**Mus musculus X-box-binding protein 1 (Xbp1)**

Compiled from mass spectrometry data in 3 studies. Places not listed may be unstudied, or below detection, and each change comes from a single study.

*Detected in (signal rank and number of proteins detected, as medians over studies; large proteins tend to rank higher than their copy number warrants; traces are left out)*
• splenic red pulp macrophages	#2700 of 6400 (1 study)
• MIN6 cells	#3400 of 8300 (1 study)

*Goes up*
• D-alpha-hydroxybutyrate vs control, in activated CD8+ T cells isolated from spleen and lymph nodes of mice: quantified only in DAHB (n=3)